## Pseudomonas aeruginosa PA4360, Chromosome segregation ATPase

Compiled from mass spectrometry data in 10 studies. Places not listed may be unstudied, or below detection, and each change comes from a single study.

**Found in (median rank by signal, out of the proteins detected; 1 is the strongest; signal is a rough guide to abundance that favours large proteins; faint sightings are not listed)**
- cultured cells (Pseudomonas aeruginosa with Pseudomonas phage phiKZ) [no. 1100 of 3300 (1 study)]
- cultured cells [no. 1400 of 3100 (8 studies, middle half 1100 to 1800)]
- intracellular in epithelial cells (Pseudomonas aeruginosa with Homo sapiens) [no. 1900 of 4200 (1 study)]
- cultured cells (Pseudomonas aeruginosa with Pseudomonas phage WCHPA-P1) [no. 2100 of 3400 (1 study)]

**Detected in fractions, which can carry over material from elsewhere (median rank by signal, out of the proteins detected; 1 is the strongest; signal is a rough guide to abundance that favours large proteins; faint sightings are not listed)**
- cultured cells, extracellular vesicles [no. 210 of 1200 (1 study)]

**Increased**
- carbenicillin (4 h) vs untreated 4 h control, in Pseudomonas aeruginosa clinical isolate LESB58 grown in cation-adjusted Mueller-Hinton broth: 3.8x (n=4)